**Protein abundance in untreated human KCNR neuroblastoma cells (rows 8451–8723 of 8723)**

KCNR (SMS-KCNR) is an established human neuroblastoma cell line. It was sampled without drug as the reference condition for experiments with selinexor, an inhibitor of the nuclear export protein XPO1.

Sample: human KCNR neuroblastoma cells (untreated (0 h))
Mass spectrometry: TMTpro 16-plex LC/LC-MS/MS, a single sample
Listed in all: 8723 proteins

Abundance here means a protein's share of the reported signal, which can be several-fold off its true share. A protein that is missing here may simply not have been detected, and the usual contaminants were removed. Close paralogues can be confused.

Glutamine-dependent NAD(+) synthetase (NADSYN1): 1.6 ppm; Protein O-mannosyl-transferase TMTC2 (TMTC2): 1.6 ppm; Zinc finger protein 483 (ZNF483): 1.6 ppm; Mitogen-activated protein kinase kinase kinase 12 (MAP3K12): 1.6 ppm; Neuronal acetylcholine receptor subunit alpha-5 (CHRNA5): 1.6 ppm; Protein NipSnap homolog 3A (NIPSNAP3A): 1.6 ppm; Molybdate-anion transporter (MFSD5): 1.6 ppm; Palmitoyltransferase ZDHHC6 (ZDHHC6): 1.6 ppm; Transmembrane and coiled-coil domain-containing protein 6 (TMCO6): 1.6 ppm; Death effector domain-containing protein (DEDD): 1.6 ppm.
KICSTOR complex protein kaptin (KPTN): 1.6 ppm; Dual specificity protein phosphatase 7 (DUSP7): 1.6 ppm; Zinc finger protein 324A (ZNF324): 1.6 ppm; Fanconi anemia group G protein (FANCG): 1.6 ppm; Ethanolamine kinase 2 (ETNK2): 1.6 ppm; Protein-L-isoaspartate O-methyltransferase domain-containing protein 1 (PCMTD1): 1.6 ppm; Plexin-D1 (PLXND1): 1.6 ppm; Peroxisomal membrane protein 2 (PXMP2): 1.6 ppm; Calpain-15 (CAPN15): 1.6 ppm; NOCT_139936976_484aa: 1.6 ppm.
Ceramide-1-phosphate transfer protein (CPTP): 1.6 ppm; Protein KIBRA (WWC1): 1.6 ppm; Zinc finger protein 521 (ZNF521): 1.6 ppm; Tetratricopeptide repeat protein 9C (TTC9C): 1.6 ppm; Beta-1,4-galactosyltransferase 4 (B4GALT4): 1.6 ppm; PR domain zinc finger protein 8 (PRDM8): 1.6 ppm; SLIT and NTRK-like protein 4 (SLITRK4): 1.6 ppm; T-cell leukemia homeobox protein 3 (TLX3): 1.6 ppm; Astrotactin-1 (ASTN1): 1.6 ppm; Zinc finger protein 335 (ZNF335): 1.6 ppm.
Nicotinamide/nicotinic acid mononucleotide adenylyltransferase 2 (NMNAT2): 1.6 ppm; cDNA FLJ59171, highly similar to Ran-binding protein 3 (B7Z664): 1.6 ppm; Heparan-sulfate 6-O-sulfotransferase 3 (HS6ST3): 1.5 ppm; Formin-1 (FMN1): 1.5 ppm; Zinc finger protein 605 (ZNF605): 1.5 ppm; Adiponectin receptor protein 1 (ADIPOR1): 1.5 ppm; UV-stimulated scaffold protein A (UVSSA): 1.5 ppm; Centrosomal protein of 95 kDa (CEP95): 1.5 ppm; Endosome-associated-trafficking regulator 1 (ENTR1): 1.5 ppm; Calcium uniporter regulatory subunit MCUb, mitochondrial (MCUB): 1.5 ppm.
PH and SEC7 domain-containing protein 1 (PSD): 1.5 ppm; E3 ubiquitin-protein ligase Mdm2 (MDM2): 1.5 ppm; Solute carrier organic anion transporter family member 3A1 (SLCO3A1): 1.5 ppm; Single-stranded DNA-binding protein 4 (SSBP4): 1.5 ppm; Galectin-related protein (LGALSL): 1.5 ppm; Zinc finger protein 236 (ZNF236): 1.5 ppm; Tumor necrosis factor alpha-induced protein 8-like protein 1 (TNFAIP8L1): 1.5 ppm; Scm-like with four MBT domains protein 1 (SFMBT1): 1.5 ppm; Seipin (BSCL2): 1.5 ppm; Fanconi anemia group F protein (DKFZp686L16252): 1.5 ppm.
Zinc finger protein 3 homolog (ZFP3): 1.5 ppm; Phosphoprotein associated with glycosphingolipid-enriched microdomains 1 (PAG1): 1.4 ppm; Ectonucleoside triphosphate diphosphohydrolase 6 (ENTPD6): 1.4 ppm; Cortactin-binding protein 2 (CTTNBP2): 1.4 ppm; Protein O-mannosyl-transferase TMTC1 (TMTC1): 1.4 ppm; G patch domain-containing protein 2 (GPATCH2): 1.4 ppm; Protein PMS2CL (PMS2CL): 1.4 ppm; Forkhead box protein P4 (FOXP4): 1.4 ppm; Beta-sarcoglycan (SGCB): 1.4 ppm; Zinc finger protein 773 (ZNF773): 1.4 ppm.
Receptor-type tyrosine-protein phosphatase O (PTPRO): 1.4 ppm; Structure-specific endonuclease subunit EME1 (EME1): 1.4 ppm; Integrin beta-1-binding protein 1 (ITGB1BP1): 1.4 ppm; SPARC (SPARC): 1.4 ppm; Lethal(3)malignant brain tumor-like protein 4 (L3MBTL4): 1.4 ppm; Follistatin-related protein 1 (FSTL1): 1.4 ppm; Kelch-like protein 12 (KLHL12): 1.4 ppm; Synaptogyrin-3 (SYNGR3): 1.4 ppm; Ras-related protein Rab-32 (RAB32): 1.4 ppm; Putative Polycomb group protein ASXL3 (ASXL3): 1.4 ppm.
Zinc finger protein 713 (ZNF713): 1.4 ppm; Zinc finger MYM-type protein 5 (ZMYM5): 1.4 ppm; CBP/MOZ protein (CBP): 1.4 ppm; F-box/WD repeat-containing protein 11 (FBXW11): 1.4 ppm; E3 ubiquitin-protein ligase RNF8 (RNF8): 1.4 ppm; Zinc finger protein 106 (DKFZp451A177): 1.4 ppm; OX-2 membrane glycoprotein (CD200): 1.3 ppm; Sorting nexin-13 (SNX13): 1.3 ppm; Fatty-acid amide hydrolase 1 (FAAH): 1.3 ppm; Sodium- and chloride-dependent creatine transporter 1 (SLC6A8): 1.3 ppm.
Low-density lipoprotein receptor-related protein 4 (LRP4): 1.3 ppm; NHS-like protein 3 (NHSL3): 1.3 ppm; Gamma-secretase subunit APH-1A (APH1A): 1.3 ppm; Zinc finger protein 273 (ZNF273): 1.3 ppm; Activated CDC42 kinase 1 (TNK2): 1.3 ppm; Uncharacterized protein C6orf47 (C6orf47): 1.3 ppm; Single-strand DNA endonuclease ASTE1 (ASTE1): 1.3 ppm; BTB/POZ domain-containing protein 8 (BTBD8): 1.3 ppm; RNA polymerase I-specific transcription initiation factor RRN3 (RRN3): 1.3 ppm; P-type Cu(+) transporter (ATP7B): 1.3 ppm.
GDP-fucose protein O-fucosyltransferase 4 (FUT11): 1.3 ppm; N-acetylaspartate synthetase (NAT8L): 1.3 ppm; Histone acetyltransferase KAT2B (KAT2B): 1.3 ppm; Zinc finger protein 697 (ZNF697): 1.3 ppm; 6-pyruvoyl tetrahydrobiopterin synthase (PTS): 1.3 ppm; Coagulation factor X (F10): 1.3 ppm; SHC-transforming protein 2 (SHC2): 1.3 ppm; Transmembrane protein 268 (TMEM268): 1.3 ppm; Noelin (OLFM1): 1.3 ppm; M-phase inducer phosphatase 2 (CDC25B): 1.3 ppm.
Serine/threonine-protein kinase D1 (PRKD1): 1.3 ppm; AP-1 complex subunit gamma-like 2 (AP1G2): 1.3 ppm; Centriolar and ciliogenesis-associated protein HYLS1 (HYLS1): 1.3 ppm; Sorting nexin-19 (SNX19): 1.2 ppm; Cell division control protein 6 homolog (CDC6): 1.2 ppm; Protocadherin gamma-A7 (PCDHGA7): 1.2 ppm; Divergent protein kinase domain 2A (DIPK2A): 1.2 ppm; Lysophospholipid acyltransferase LPCAT4 (LPCAT4): 1.2 ppm; MRG/MORF4L-binding protein (MRGBP): 1.2 ppm; Refilin-B (RFLNB): 1.2 ppm.
2-hydroxyacylsphingosine 1-beta-galactosyltransferase (UGT8): 1.2 ppm; Fanconi anemia group E protein (FANCE): 1.2 ppm; Solute carrier family 35 member F2 (SLC35F2): 1.2 ppm; Transcription elongation factor A N-terminal and central domain-containing protein 2 (TCEANC2): 1.2 ppm; Myelin protein zero-like protein 1 (MPZL1): 1.2 ppm; Swi5-dependent recombination DNA repair protein 1 homolog (SFR1): 1.2 ppm; Voltage-gated delayed rectifier potassium channel KCNH1 (KCNH1): 1.2 ppm; Protein-associating with the carboxyl-terminal domain of ezrin (SCYL3): 1.2 ppm; Neuropilin and tolloid-like protein 2 (NETO2): 1.2 ppm; Tomoregulin-1 (TMEFF1): 1.2 ppm.
18S rRNA aminocarboxypropyltransferase (TSR3): 1.2 ppm; Peroxynitrite isomerase THAP4 (THAP4): 1.2 ppm; Rho-related GTP-binding protein RhoE (RND3): 1.2 ppm; LIX1-like protein (LIX1L): 1.2 ppm; Neuronal tyrosine-phosphorylated phosphoinositide-3-kinase adapter 2 (NYAP2): 1.2 ppm; ETS translocation variant 3 (ETV3): 1.2 ppm; Dynein axonemal heavy chain 8 (DNAH8): 1.2 ppm; Utrophin (UTRN): 1.2 ppm; E3 ubiquitin-protein ligase Arkadia (RNF111): 1.2 ppm; Alpha-tocopherol transfer protein-like (TTPAL): 1.1 ppm.
tRNA pseudouridine synthase Pus10 (PUS10): 1.1 ppm; Large ribosomal subunit protein mL54 (MRPL54): 1.1 ppm; FLJ00110 protein (FLJ00110): 1.1 ppm; GRB2-associated and regulator of MAPK protein 1 (GAREM1): 1.1 ppm; LIM domain only protein 3 (LMO3): 1.1 ppm; Protein zer-1 homolog (ZER1): 1.1 ppm; Elongation of very long chain fatty acids protein (ELOVL5): 1.1 ppm; Inhibitor of growth protein 3 (ING3): 1.1 ppm; Zinc finger protein 814 (ZNF814): 1.1 ppm; Periaxin (PRX): 1.1 ppm.
R31237_1 (O75271): 1.1 ppm; Zinc finger and BTB domain-containing protein 2 (ZBTB2): 1.1 ppm; CNKSR3_154831451_623aa: 1.1 ppm; Zinc finger and BTB domain-containing protein 26 (ZBTB26): 1.1 ppm; Activin receptor type-2B (ACVR2B): 1.1 ppm; Zinc finger protein 660 (ZNF660): 1.1 ppm; Filamin-binding LIM protein 1 (FBLIM1): 1.1 ppm; Differentially expressed in FDCP 8 homolog (DEF8): 1.1 ppm; Protocadherin gamma-B1 (PCDHGB1): 1.1 ppm; ETS-related transcription factor Elf-1 (ELF1): 1.1 ppm.
cDNA FLJ56707, highly similar to Serine/threonine-protein kinase VRK3 (B4E0U5): 1.1 ppm; Low-density lipoprotein receptor-related protein 12 (LRP12): 1.1 ppm; Protocadherin-11 X-linked (PCDH11X): 1.1 ppm; Dynein axonemal assembly factor 9 (DNAAF9): 1.1 ppm; Teashirt homolog 2 (TSHZ2): 1.1 ppm; Nucleolar protein 3 (NOL3): 1.1 ppm; Serine/threonine-protein kinase VRK3 (VRK3): 1.1 ppm; DnaJ homolog subfamily C member 25 (DNAJC25): 1.1 ppm; Dehydrodolichyl diphosphate synthase complex subunit NUS1 (NUS1): 1.1 ppm; Transcription regulator protein BACH2 (BACH2): 1.1 ppm.
Cell adhesion molecule 4 (CADM4): 1.1 ppm; Innate immunity activator protein (INAVA): 1.1 ppm; Protein O-mannosyl-transferase TMEM260 (TMEM260): 1.1 ppm; E3 ubiquitin-protein ligase MARCHF6 (MARCHF6): 1.1 ppm; Zinc finger protein 414 (ZNF414): 1.1 ppm; Scavenger receptor class A member 3 (SCARA3): 1.1 ppm; Ras-related protein Rab-31 (RAB31): 1.1 ppm; Zinc finger protein 239 (ZNF239): 1.1 ppm; Zinc finger FYVE domain-containing protein 21 (ZFYVE21): 1 ppm; Tetratricopeptide repeat protein 31 (TTC31): 1 ppm.
F-box/LRR-repeat protein 3 (FBXL3): 1 ppm; Apoptosis-resistant E3 ubiquitin protein ligase 1 (AREL1): 1 ppm; CREB/ATF bZIP transcription factor (CREBZF): 1 ppm; Cytochrome P450 7B1 (CYP7B1): 1 ppm; Ubiquitin-associated protein 1 (UBAP1): 0.99 ppm; Alpha-ketoglutarate-dependent dioxygenase alkB homolog 3 (ALKBH3): 0.99 ppm; N-acylglucosamine 2-epimerase (RENBP): 0.99 ppm; NLR family member X1 (NLRX1): 0.99 ppm; Transcription elongation factor A protein-like 8 (TCEAL8): 0.98 ppm; Peroxisome assembly protein 12 (PEX12): 0.96 ppm.
Homeobox protein Hox-D4 (HOXD4): 0.96 ppm; Solute carrier family 15 member 4 (SLC15A4): 0.96 ppm; Adaptin ear-binding coat-associated protein 2 (NECAP2): 0.96 ppm; Tetratricopeptide repeat protein 38 (B4DUE0): 0.95 ppm; 5-oxoprolinase (OPLAH): 0.95 ppm; Protein LBH (LBH): 0.95 ppm; CDK2-associated and cullin domain-containing protein 1 (CACUL1): 0.95 ppm; Sodium-dependent phosphate transporter 2 (SLC20A2): 0.95 ppm; Transcriptional coactivator YAP1 (YAP1): 0.94 ppm; Four-jointed box protein 1 (FJX1): 0.94 ppm.
Protocadherin gamma-B6 (PCDHGB6): 0.93 ppm; Zinc finger and BTB domain-containing protein 43 (ZBTB43): 0.93 ppm; Laminin subunit alpha-1 (LAMA1): 0.92 ppm; Myb-related transcription factor, partner of profilin (MYPOP): 0.91 ppm; Protocadherin gamma-A12 (PCDHGA12): 0.91 ppm; Achaete-scute homolog 1 (ASCL1): 0.91 ppm; F-box only protein 46 (FBXO46): 0.9 ppm; Bcl-2-like protein 2 (BCL2L2): 0.9 ppm; Collagen alpha-1(IV) chain (COL4A1): 0.9 ppm; Ubiquitin-conjugating enzyme E2 J2 (UBE2J2): 0.89 ppm.
SH3 domain-containing protein 19 (SH3D19): 0.88 ppm; UBX domain-containing protein 8 (UBXN8): 0.87 ppm; Teashirt homolog 1 (TSHZ1): 0.87 ppm; Headcase protein homolog (HECA): 0.85 ppm; Vesicular acetylcholine transporter (SLC18A3): 0.85 ppm; BLOC-2 complex member HPS6 (HPS6): 0.85 ppm; Zinc finger CCHC domain-containing protein 14 (ZCCHC14): 0.85 ppm; Homo sapiens nucleic acid binding protein 2 (NABP2), mRNA. (uc001skk.3): 0.85 ppm; Transcription factor SOX-5 (SOX5): 0.84 ppm; Mastermind-like protein 2 (MAML2): 0.84 ppm.
Amino acid transporter (SLC1A2): 0.83 ppm; EKC/KEOPS complex subunit TPRKB (TPRKB): 0.83 ppm; Ribonuclease P protein subunit p21 (RPP21): 0.83 ppm; Uncharacterized protein C14orf93 (C14orf93): 0.83 ppm; Ectoderm-neural cortex protein 1 (ENC1): 0.82 ppm; E3 ubiquitin-protein ligase Topors (TOPORS): 0.82 ppm; Protocadherin Fat 4 (FAT4): 0.82 ppm; E3 ubiquitin-protein ligase NRDP1 (RNF41): 0.82 ppm; Gamma-aminobutyric acid receptor subunit alpha-2 (GABRA2): 0.82 ppm; Transcription factor SOX-12 (SOX12): 0.81 ppm.
Protein sprouty homolog 2 (SPRY2): 0.8 ppm; CAGH3 (CAGH3): 0.8 ppm; Reversion-inducing cysteine-rich protein with Kazal motifs (RECK): 0.8 ppm; Zinc finger protein 74 (ZNF74): 0.79 ppm; Inactive phospholipase D5 (PLD5): 0.77 ppm; Serine/threonine-protein kinase 33 (STK33): 0.77 ppm; EEIG family member 2 (EEIG2): 0.77 ppm; Protein WWC3 (WWC3): 0.77 ppm; Thrombospondin-3 (THBS3): 0.76 ppm; Cadherin-4 (CDH4): 0.75 ppm.
Coiled-coil domain-containing protein 184 (CCDC184): 0.74 ppm; Zinc finger protein 711 (ZNF711): 0.74 ppm; Zinc finger protein 597 (ZNF597): 0.74 ppm; Ephrin-A5 (EFNA5): 0.73 ppm; E3 ubiquitin-protein ligase MARCHF5 (MARCHF5): 0.72 ppm; Lysine-specific demethylase 4D (KDM4D): 0.72 ppm; Inactive phospholipid phosphatase 7 (PLPP7): 0.72 ppm; Ubiquinone biosynthesis protein COQ4 homolog, mitochondrial (COQ4): 0.72 ppm; Myc proto-oncogene protein (MYC): 0.72 ppm; HMG domain-containing protein 3 (HMGXB3): 0.71 ppm.
Neuronal acetylcholine receptor subunit beta-2 (CHRNB2): 0.68 ppm; F-box only protein 9 (FBXO9): 0.68 ppm; Homologous recombination OB-fold protein (HROB): 0.68 ppm; E3 ubiquitin-protein ligase Jade-2 (JADE2): 0.67 ppm; Integrin alpha-8 (ITGA8): 0.66 ppm; Endogenous retrovirus group K3 member 1 (ERVK3-1): 0.65 ppm; Cocaine esterase (CES2): 0.63 ppm; cAMP-dependent protein kinase inhibitor alpha (PKIA): 0.62 ppm; Prostate tumor-overexpressed gene 1 protein (PTOV1): 0.61 ppm; Protein CBFA2T1 (RUNX1T1): 0.61 ppm.
Protein C-mannosyl-transferase DPY19L3 (DPY19L3): 0.61 ppm; Immunoglobulin superfamily member 1 (IGSF1): 0.61 ppm; IGSF1_130420701_1354aa: 0.61 ppm; Putative EP400-like protein (EP400P1): 0.6 ppm; Polyadenylate-binding protein-interacting protein 2B (PAIP2B): 0.6 ppm; Leucine-rich repeats and immunoglobulin-like domains protein 2 (LRIG2): 0.58 ppm; Protein FAM76A (FAM76A): 0.57 ppm; C1GALT1-specific chaperone 1 (C1GALT1C1): 0.57 ppm; Gamma-aminobutyric acid receptor subunit beta-1 (GABRB1): 0.57 ppm; Adenylosuccinate synthetase isozyme 1 (ADSS1): 0.57 ppm.
Peroxisomal membrane protein PEX13 (PEX13): 0.56 ppm; Zinc finger and BTB domain-containing protein 44 (ZBTB44): 0.55 ppm; Annexin A3 (ANXA3): 0.55 ppm; E3 ubiquitin ligase RNF157 (RNF157): 0.53 ppm; Peroxisome proliferator-activated receptor gamma coactivator-related protein 1 (PPRC1): 0.52 ppm; RAB6A-GEF complex partner protein 2 (RGP1): 0.51 ppm; Patatin-like phospholipase domain-containing protein 4 (PNPLA4): 0.5 ppm; Ventral anterior homeobox 2 (VAX2): 0.48 ppm; Probable aminopeptidase NPEPL1 (NPEPL1): 0.48 ppm; WD repeat-containing protein WRAP73 (WRAP73): 0.46 ppm.
Cyclin-Q (CCNQ): 0.44 ppm; Pygopus homolog 2 (PYGO2): 0.32 ppm; Securin-2 (PTTG2): 0.21 ppm.